# Akkermansia muciniphila Amuc_0676 (3-deoxy-8-phosphooctulonate synthase) [B2UPX8]

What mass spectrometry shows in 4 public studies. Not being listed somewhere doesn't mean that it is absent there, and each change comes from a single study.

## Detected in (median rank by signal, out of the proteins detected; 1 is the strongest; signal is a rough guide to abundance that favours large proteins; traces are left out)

• cultured cells  rank 400 of 1100 (2 studies, 320 to 490)
• feces (Mus musculus with Bacteroides caecimuris with Akkermansia muciniphila)  rank 2000 of 3900 (1 study)

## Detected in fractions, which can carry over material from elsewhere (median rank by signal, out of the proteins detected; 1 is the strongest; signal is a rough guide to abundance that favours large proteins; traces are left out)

• cultured cells, extracellular vesicles  rank 180 of 1200 (1 study)

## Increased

• added Akkermansia muciniphila vs Bacteroides caecimuris alone, in control mice [feces of gnotobiotic mice colonized with Bacteroides caecimuris]: quantified only in wild type, +Akkermansia (n=6)
• added Akkermansia muciniphila vs Bacteroides caecimuris alone, in Hsp60-deleted mice [feces of gnotobiotic mice colonized with Bacteroides caecimuris]: quantified only in Hsp60 deletion, +Akkermansia (n=6)

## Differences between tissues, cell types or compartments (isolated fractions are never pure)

• extracellular vesicles vs EV-free supernatant [secreted fractions of Akkermansia muciniphila culture medium]: 3.4× higher (n=3)